## Small-molecule profile of Duponchelia fovealis caterpillars killed by Beauveria bassiana strain Bov 2

Third-instar Duponchelia fovealis caterpillars were sprayed with spores of the entomopathogenic fungus Beauveria bassiana strain Bov 2 and kept on strawberry leaves. Larvae that no longer responded to touch after seven days were scored as dead and frozen whole, then extracted with methanol, chloroform and water and profiled by gas chromatography-mass spectrometry. The fungus grows through the host body as it kills, so these extracts contain both insect and fungal material.

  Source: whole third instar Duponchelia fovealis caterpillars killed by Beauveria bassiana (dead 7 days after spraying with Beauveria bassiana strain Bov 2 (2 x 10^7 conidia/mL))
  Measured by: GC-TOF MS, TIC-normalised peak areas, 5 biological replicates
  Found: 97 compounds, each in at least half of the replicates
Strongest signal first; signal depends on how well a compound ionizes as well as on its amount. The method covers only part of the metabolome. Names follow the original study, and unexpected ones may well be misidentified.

  Urea
  Glycerol
  Pyroglutamic acid
  Ribitol
  Sorbitol
  Alanine
  Erythritol
  Proline
  Citric acid
  Gulonic acid
  Mannitol
  Hypoxanthine
  Lysine
  Aspartic acid
  Glycerol 3-phosphate
  Threonine
  GABA
  Serine
  Glycine
  Phenylalanine
  Methionine
  Valine
  Myo-inositol 1-phosphate
  Glutamine
  Isoleucine
  Histidine
  N-Acetylglucosamine
  Galacturonic acid
  Glucose
  Uracil
  Galactose
  2-Keto-D-gluconic acid
  Succinic acid
  Tagatofuranose
  Fumaric acid
  Inosine
  Glutamic acid
  Levodopa
  Methyl phosphate
  5-Aminovaleric acid
  Gallic acid
  Uridine
  Leucine
  Leucyl-Glycine
  Tryptophan
  Tyrosine
  Malic acid
  MG 16:0
  Galactaric acid
  Talose
  Ornithine
  1,2-Ethenediol
  Guanosine
  Guanine
  Glyceric acid
  Palmitic acid
  Formamide
  Monostearin
  Putrescine
  Ribonic acid
  myo-Inositol
  Psicose
  Asparagine
  Citrulline
  Val-Leu
  Lyxose
  N-Acetyllysine
  Cadaverine
  Lactic acid
  Oxalic acid
  1,3-Butanediol
  Alanylglycine
  Adenine
  Ethyl glucoside
  Aminomalonic acid
  Ala-beta-Ala
  Cysteine
  Mevalonic acid
  Homocystine (tentative)
  Tyramine
  Pipecolic acid
  Fucose
  Xylose
  Methyl galactoside
  Glyceryl glycoside
  Deoxyglucose
  Aucubin
  5-Methyluridine
  Pseudouridine
  2-Pyrrolidinone
  Deoxyguanosine
  Tartaric acid
  Hexose phosphate
  Thymine
  Acetic acid
  Isoxanthopterin
  Erythronic acid

Urea and a set of sugar alcohols, including ribitol, sorbitol, erythritol and mannitol, rank near the top alongside glycerol and pyroglutamic acid. Mannitol is a major storage polyol of many fungi, so part of this polyol signal probably comes from the colonising fungus. Post-mortem breakdown may also contribute, for example to free amino acids and cadaverine.